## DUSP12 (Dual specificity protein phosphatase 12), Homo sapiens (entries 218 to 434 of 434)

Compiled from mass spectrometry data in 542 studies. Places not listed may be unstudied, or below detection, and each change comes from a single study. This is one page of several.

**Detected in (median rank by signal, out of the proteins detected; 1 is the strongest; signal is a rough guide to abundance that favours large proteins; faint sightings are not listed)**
SaOS-2 cells — #3500 of 7000 (1 study)
THP-1 macrophages — #3100 of 5600 (4 studies, 2200 to 3500)
GP2d cells — #3300 of 6200 (1 study)
HEK293A cells — #2800 of 4400 (1 study)
SW480 cells — #3600 of 7400 (6 studies, 2500 to 4600)
SK-N-SH cells (Homo sapiens with Severe acute respiratory syndrome coronavirus 2) — #2900 of 4600 (1 study)
MEG-01 cells — #3600 of 7400 (1 study)
bone marrow mesenchymal stem cells — #3600 of 7100 (1 study)
JeKo-1 cells — #3200 of 5500 (1 study)
luminal progenitor cells — #3200 of 5800 (1 study)
pluripotent stem cell-derived neurons — #2700 of 4100 (1 study)
iPSC-derived cardiomyocytes — #3500 of 6500 (3 studies, 2100 to 4300)
HEK293T cells — #3400 of 6400 (25 studies, middle half 2500 to 4000)
Calu-3 cells — #3700 of 7400 (2 studies, 3200 to 4200)
dermal fibroblasts — #3200 of 5700 (3 studies, 100 to 4300)
A549-hACE2 cells (Homo sapiens with Severe acute respiratory syndrome coronavirus 2) — #3500 of 6700 (1 study)
skin fibroblasts — #3200 of 5700 (3 studies, 2600 to 3300)
Huh7 cells — #3800 of 7600 (7 studies, 2200 to 4800)
A549 cells (Homo sapiens with Influenza B virus) — #3200 of 5300 (1 study)
IGROV1 cells — #3100 of 5200 (1 study)
MRC-5 cells (Homo sapiens with Simian adenovirus Y25 with Severe acute respiratory syndrome coronavirus 2) — #3400 of 5900 (1 study)
MRC-5 cells — #3400 of 5900 (1 study)
A549-hACE2 cells — #3600 of 6700 (1 study)
SK-OV-3 cells — #3000 of 4900 (2 studies, 2800 to 3300)
HFFF2 cells — #3600 of 6700 (1 study)
DKFZ-BT40 cells — #3300 of 5600 (1 study)
OVCAR-8 cells — #3500 of 6300 (2 studies)
OE33 cells — #3200 of 5500 (1 study)
K029A cells — #3500 of 6300 (1 study)
Kasumi-1 cells — #3200 of 5200 (2 studies, 2700 to 3600)
PEO1 cells — #3500 of 6300 (1 study)
stem cell-derived cerebral organoids — #3300 of 5600 (1 study)
MEL202 R625G-DEG cells — #3900 of 7900 (1 study)
Huh7 cells (Homo sapiens with MERS coronavirus) — #3600 of 6900 (1 study)
A549 cells (Homo sapiens with Severe acute respiratory syndrome coronavirus 2) — #3400 of 6000 (2 studies, 2800 to 4100)
BeWo b30 cells — #2800 of 4000 (1 study)
MM6 cells — #3400 of 5900 (1 study)
Huh7 cells (Homo sapiens with SARS coronavirus) — #3600 of 6500 (1 study)
A549 cells (Homo sapiens with Simian adenovirus Y25 with Severe acute respiratory syndrome coronavirus 2) — #3600 of 6400 (1 study)
A549-ACE2 cells — #3400 of 5700 (3 studies, 2500 to 3500)
RS4;11 cells — #3400 of 5800 (1 study)
embryonic stem cells — #4200 of 9000 (3 studies, 2800 to 4500)
fibroblasts (Homo sapiens with Murine respirovirus) — #3800 of 7300 (1 study)
KURAMOCHI cells — #3200 of 5100 (1 study)
iPSC-derived cardiac cells — #3700 of 6800 (1 study)
induced pluripotent stem cells — #4000 of 7900 (9 studies, middle half 3800 to 4300)
HEK293 cells — #3800 of 7100 (26 studies, middle half 2800 to 4300)
NCI-H1568 cells — #3800 of 7200 (1 study)
trophectoderm-like cells — #4200 of 8600 (1 study)
HFFF-TERT fibroblasts — #3800 of 6900 (2 studies, 3700 to 3800)
MOLT-4 cells — #3600 of 6100 (1 study)
HFFF-TERT fibroblasts (Homo sapiens with Vaccinia virus) — #3800 of 6900 (2 studies, 3700 to 3900)
embryoid bodies — #3900 of 7200 (1 study)
CD4+CCR6+ T cells — #3200 of 5000 (1 study)
prostate cancer cells — #4500 of 9600 (1 study)
BJ-5ta cells — #3700 of 6400 (1 study)
cultured breast cell line — #3800 of 6900 (1 study)
Flp-In T-REx 293 cells — #4200 of 8300 (1 study)
NCI-H2030 cells — #3600 of 6200 (1 study)
cerebral organoids — #4000 of 7500 (3 studies, 2900 to 5200)
SU.86.86 cells — #4100 of 7900 (1 study)
Mono-Mac-6 cells — #3500 of 6000 (1 study)
HFFF2 cells (Homo sapiens with Human betaherpesvirus 5) — #3800 of 6800 (1 study)
PNT1A cells — #3400 of 5300 (1 study)
HFFF-TERT fibroblasts (Homo sapiens with Human betaherpesvirus 5) — #3900 of 7000 (2 studies, 3600 to 4100)
SKOV3-IP1 cells — #3700 of 6300 (1 study)
SET-2 cells — #3600 of 5900 (1 study)
H9 embryonic stem cells — #3100 of 4600 (1 study)
synovial membrane — #3900 of 7000 (1 study)
placenta barrier model — #3900 of 7000 (1 study)
osteoblasts — #3900 of 7100 (1 study)
TEX cells — #3800 of 6800 (1 study)
T-REx-293 cells — #4400 of 8900 (1 study)
JJN-3 cells — #4300 of 8400 (1 study)
RC-K8 cells — #4200 of 7800 (1 study)
MIA PaCa-2 cells — #3600 of 5700 (6 studies, 1400 to 4200)
HEK293 Flp-In cells — #4300 of 8400 (1 study)
monocyte-derived macrophages — #3600 of 5800 (2 studies, 3500 to 3700)
cardiac organoids — #3800 of 6600 (1 study)
articular chondrocytes — #4000 of 7200 (1 study)
induced neurons — #4200 of 7600 (3 studies, 2400 to 4700)
skin — #3500 of 5400 (1 study)
peripheral blood mononuclear cells — #3700 of 5900 (1 study)
WM239A cells — #4000 of 7200 (1 study)
ME-1 cells — #3600 of 5800 (1 study)
2-cell embryo — #3700 of 6100 (1 study)
naive T cells — #3500 of 5400 (1 study)
SD-1 cells — #3600 of 5700 (1 study)
glioblastoma cells — #4100 of 7200 (3 studies, 3100 to 5800)
kidney tubular epithelial cells — #4600 of 9200 (1 study)
T-ALL cells — #4200 of 7500 (1 study)
cervical squamous cell carcinoma cells — #3900 of 6300 (1 study)
gastric cancer cell lines — #4200 of 7500 (1 study)
AGS cells — #3600 of 5300 (3 studies, 3000 to 3600)
iPSC-derived neural cells — #4500 of 8300 (1 study)
Ewing sarcoma cells — #4200 of 7300 (1 study)
ML-2 cells — #3700 of 5800 (1 study)
iPSC-derived neuronal cells — #4300 of 7600 (1 study)
bronchial epithelial cells (Homo sapiens with Severe acute respiratory syndrome coronavirus 2) — #3600 of 5400 (1 study)
Huh7 cells (Homo sapiens with Severe acute respiratory syndrome coronavirus 2) — #3800 of 5900 (2 studies, 2900 to 4800)
SEM cells — #4500 of 8100 (1 study)
bronchial epithelial cells (Homo sapiens with Severe acute respiratory syndrome-related coronavirus) — #3700 of 5400 (1 study)
IMR-90 cells — #4300 of 7500 (1 study)
bronchial epithelial cells — #3700 of 5500 (1 study)
DAOY cells — #3900 of 5900 (2 studies, 3200 to 4500)
iPSC-derived astrocytes (Homo sapiens with JC polyomavirus) — #4400 of 7600 (1 study)
SW620 cells — #4100 of 6800 (3 studies, 2600 to 4600)
T cells — #3700 of 5400 (1 study)
foreskin fibroblasts — #4300 of 7200 (1 study)
brain organoids (Homo sapiens with Oropouche virus) — #3600 of 5200 (1 study)
anterior lens capsule — #3700 of 5500 (1 study)
exocrine pancreas — #4200 of 6700 (1 study)
ovarian tumor — #4600 of 8100 (2 studies, 4400 to 4700)
KG-1a cells — #3900 of 6000 (1 study)
iPSC-derived myoblasts — #3800 of 5700 (1 study)
KM12L4a cells — #3800 of 5600 (1 study)
cholangiocytes — #4400 of 7500 (1 study)
low-grade serous ovarian carcinoma cell lines — #3800 of 5500 (1 study)
skin organoid epidermis — #4400 of 7100 (1 study)
COR-L24 cells — #4800 of 8500 (1 study)
dermal microvascular endothelial cells — #4300 of 6700 (2 studies, 4000 to 4500)
choroid plexus organoids — #4100 of 6300 (1 study)
urothelial cells — #4500 of 7500 (1 study)
urothelial cells (Homo sapiens with BK polyomavirus) — #4600 of 7500 (1 study)
renal proximal tubular epithelial cells — #4600 of 7500 (1 study)
DKFZ-BT66 cells — #4000 of 5700 (1 study)
LNCaP AI cells — #4300 of 6700 (1 study)
cultured adipocytes — #4100 of 6000 (1 study)
293T cells (Homo sapiens with Severe acute respiratory syndrome coronavirus 2) — #4600 of 7600 (1 study)
renal proximal tubular epithelial cells (Homo sapiens with BK polyomavirus) — #4600 of 7500 (1 study)
VCaP cells — #4500 of 7100 (1 study)
293T cells — #4700 of 7600 (1 study)
ARPE-19 cells — #4900 of 8300 (1 study)
leukemic stem/progenitor cells — #4800 of 7800 (1 study)
colon organoids — #4700 of 7500 (1 study)
cancer-associated fibroblasts — #4500 of 6700 (2 studies, 4200 to 4800)
lung — #5400 of 9800 (2 studies, 4900 to 5900)
BT-20 cells — #4900 of 8100 (1 study)
CD34+ hematopoietic stem/progenitor cells — #4600 of 7000 (1 study)
colorectal tumor — #5500 of 10000 (1 study)
iPSC-derived macrophages — #4700 of 7200 (2 studies, 3000 to 6300)
mobilized peripheral blood CD34+ cells — #5000 of 8300 (1 study)
organotypic epidermis — #4500 of 6700 (1 study)
iPSC-derived endothelial cells — #4600 of 6700 (1 study)
mammary xenograft tumor (Homo sapiens with Mus musculus) — #5000 of 8100 (1 study)
microglia — #4700 of 7200 (1 study)
pericytes — #4500 of 6500 (1 study)
patient-derived tumoroids — #4500 of 6600 (1 study)
liver sinusoidal endothelial cells — #4600 of 6800 (1 study)
pericytes (Homo sapiens with Severe acute respiratory syndrome coronavirus 2) — #4500 of 6500 (1 study)
NALM-6 cells — #5200 of 8100 (1 study)
MCF7 and T47D cells — #5000 of 7400 (1 study)
lentoid bodies — #5400 of 8700 (1 study)
CD4+ T cells — #5200 of 7700 (1 study)
KBM-7 cells — #5200 of 7500 (1 study)
head and neck squamous cell carcinoma tumor — #6000 of 9200 (1 study)
KCNR cells — #5900 of 8700 (1 study)

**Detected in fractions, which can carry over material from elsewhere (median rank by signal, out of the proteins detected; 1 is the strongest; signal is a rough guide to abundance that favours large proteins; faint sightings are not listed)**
mammary epithelial cells, ribosomes — #260 of 880 (1 study)
HEK293 cells, polysome fractions 9-10 — #750 of 2900 (1 study)
HEK293 cells, polysome fractions 11-20 — #670 of 2300 (1 study)
fibroblasts, organelles — #1600 of 6700 (1 study)
fibroblasts, organelles (Homo sapiens with Murine respirovirus) — #1700 of 6700 (1 study)
fibroblasts, cytosol (Homo sapiens with Murine respirovirus) — #1700 of 5900 (1 study)
fibroblasts, cytosol — #1700 of 6100 (1 study)

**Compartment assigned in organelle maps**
cytosol — U2OS cells, NCI-H2009 cells

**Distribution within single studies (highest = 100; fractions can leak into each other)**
HCC38 cells 100, BT-20 cells 72, CAL-51 cells 65, SUM149PT cells 60, down to MCF7 cells 39
OCI-AML3 cells 100, PL-21 cells 98, OCI-AML5 cells 89, UT-7 cells 83, down to KG-1a cells 38
A375 cells 100, G-361 cells 60, SK-MEL-1 cells 52, SH-4 cells 47, down to SK-MEL-3 cells 32
TT cells 100, KYSE-270 cells 76, SU.86.86 cells 59, COR-L24 cells 45
HLE cells 100, HuH-1 cells 98, HLF cells 97, Hep3B cells 83, down to HepG2 cells 45
BLM cells 100, SK-MEL-147 cells 76, NCI-H1975 cells 70, SK-MEL-2 cells 56, down to MCF7 cells 17
Panc 10.05 cells 100, AsPC-1 cells 62, HPAC cells 54, PANC-1 cells 48, down to MIA PaCa-2 cells 36
HLE cells 100, HuH-1 cells 98, HLF cells 96, Hep3B cells 83, down to HepG2 cells 45
NCI-H23 cells culture medium 100, NCI-H1437 cells culture medium 30, NCI-H1975 cells culture medium 30
A2780 cells 100, ES-2 cells 86, JHOC-5 cells 84, OVSAHO cells 66, down to SK-OV-3 cells 45
fractions of neural stem cells: cytosol 100, whole 81, nucleus 33
fractions of MDA-MB-231 cells: small extracellular vesicles 100, blebbisomes 63, motile vesicles 52, large extracellular vesicles 27

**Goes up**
human acute myeloid leukaemia cells; TGS1 knockdown vs control shRNA: 1.6× (n=3)
human Calu-3 cells; SARS-CoV-2 infection (24 h) vs mock: 1.6× (n=3)
brain microvessels isolated from post-mortem human cortex; development group (neonates and infants) vs children and adults: 2.3× (n=10)
human HEK293T cells; MG132 vs DMSO in complete medium: 1.7× (n=4)
human HEK293T cells; MG132 vs DMSO in cysteine-free medium: 2.2× (n=4)
human KOLF2.1J iPSCs differentiated into neurons in culture; day 14 of neuronal differentiation vs undifferentiated iPSCs: 1.5× (n=5)
human K029A melanoma cells; chronic BRAF-inhibitor resistant vs parental, both DMSO-treated: 2.8× (n=3)
liver tissue from patients with hepatocellular carcinoma; hepatocellular carcinoma tumor vs adjacent non-tumor tissue: 3.9× (n=124)
laser-microdissected cells from formalin-fixed prostate tissue of a patient with signet ring cell carcinoma; signet ring carcinoma cells vs non-cancerous epithelial cells: quantified only in signet ring cells (n=3)
human induced pluripotent stem cell-derived retinal pigment epithelium monolayers; 48 h after enzymatic dissociation vs undissociated monolayer: 1.4× (n=3)

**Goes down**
human 22Rv1 prostate cancer cells vs human RWPE-1 benign prostate epithelial cells; 22Rv1 prostate cancer cells vs benign RWPE-1 cells, both in MEM: 1.8× (n=3)
human A549 lung carcinoma cells; 4 Gy ionizing radiation vs unirradiated, both control siRNA: 1.8× (n=3)
human ASC/TERT1 adipose-derived mesenchymal stem cells carrying an empty vector; osteogenic induction for 14 days vs growth medium (day 0), mock control cells: 1.5× (n=3)
patient-derived GNS166 glioma stem cells cultured as adherent neural stem cell cultures; 5 µM FRB44 vs untreated: 1.6× (n=4)
human HEK293 cells; MRPS27 knockout vs wild type: 1.7× (n=4)
human HEK293T cells; chronic heat stress 39 °C for 4 days vs 37 °C, wild type: 1.8× (n=3)
human HFF-1 foreskin fibroblasts; HCMV infection (48 h) vs mock, in wild-type cells: 2.6× (n=4)
human imBMEP-A immortalized bone marrow erythroid progenitor cells; day 7 vs day 0 of differentiation: 3.5× (n=8)
human NGN3-inducible iPSC-derived neurons (NGN3m line) differentiated in culture; day 5 vs day 3 of doxycycline-induced NGN3 differentiation: quantified only in Day 3 (n=3)
human Ff-I01 iPSCs differentiated into hepatocyte-like cells in 2D culture; day 11 of differentiation vs day 0 iPSCs: 1.7× (n=3)
human Ff-I01 iPSCs differentiated into hepatocyte-like cells in 2D culture; day 13 of differentiation vs day 0 iPSCs: 1.8× (n=3)
human Ff-I01 iPSCs differentiated into hepatocyte-like cells in 2D culture; day 17 of differentiation vs day 0 iPSCs: 3.5× (n=2)
human Ff-I01 iPSCs differentiated into hepatocyte-like cells in 2D culture; day 21 of differentiation vs day 0 iPSCs: 2.2× (n=3)
human MCF7 breast cancer cells; tamoxifen-resistant (TAMR) vs parental, both serum-starved and unstimulated: 1.6× (n=3)
human MCF7 breast cancer cells; tamoxifen-resistant (TAMR) cells with 4-hydroxytamoxifen vs parental cells in normal medium: 1.7× (n=3)
human MDA-MB-231 breast cancer cells; palbociclib (7 days) vs DMSO, in serum-containing medium: 1.4× (n=2)
human PSN1 pancreatic cancer cells; JNJ-64619178 plus indisulam (96 h) vs DMSO: 1.6× (n=8)
human ReNcell neural stem cells differentiated into neurons; day 8 vs day 0 of neuronal induction, 2D culture: 1.6× (n=2)
human ReNcell neural stem cells differentiated into neurons; day 18 vs day 0 of neuronal induction, 2D culture: 1.6× (n=2)
human SH-SY5Y neuroblastoma cells; retinoic acid then retinoic acid plus TPA in 10% FBS for 6 days vs undifferentiated: 1.5× (n=3)
PMA-differentiated human THP-1 macrophages vs human THP-1 cells; PMA-differentiated M0 macrophages vs undifferentiated THP-1 monocytes: 1.6× (n=3)
human U251 glioblastoma cells under continuous temozolomide treatment; temozolomide for 6 days vs untreated: 1.5× (n=5)

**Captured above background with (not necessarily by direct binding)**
StrepTactin pull-downs from human HEK293 Flp-In T-REx cells; G73,74A FUBI-eS30-StHA pull-down vs HASt-GFP pull-down: quantified only in G73,74A mutant (n=3)
anti-HA pull-downs from human HEK293 cells; wild-type HA-N-MYC pull-down vs control pull-down: 3.1× (n=2)

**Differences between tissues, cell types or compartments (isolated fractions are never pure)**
Homo sapiens CD4+ T cells; nucleus vs cytosol, resting cells: 3.6× lower (n=3)
Homo sapiens CD4+ T cells; membrane/organelle fraction vs cytosol, resting cells: 3.4× lower (n=3)
Homo sapiens; HepG2 cells vs PH5CH hepatocytes: 1.7× lower (n=3)
extracellular vesicles from human MDA-MB-231 breast cancer cells; MoVes vs small EVs: 1.9× lower (n=3)
human neural stem cells; nucleus vs whole cell input: 2.5× lower (n=4)
human neural stem cells; nucleus vs cytosol: 3× lower (n=4)